== aimp1, Aminoacyl tRNA synthetase complex-interacting multifunctional protein 1, Xenopus tropicalis ==

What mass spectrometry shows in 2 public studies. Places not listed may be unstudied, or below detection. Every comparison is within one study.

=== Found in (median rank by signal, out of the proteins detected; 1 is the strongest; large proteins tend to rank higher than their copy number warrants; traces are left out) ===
toe tip with claw | #850 of 2100 (1 study)
embryo | #830 of 1900 (1 study)
toe tip | #1500 of 2300 (1 study)

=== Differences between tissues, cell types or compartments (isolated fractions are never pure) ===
clawed inner toe tips vs back skin [Xenopus tropicalis]: 15× higher (n=3)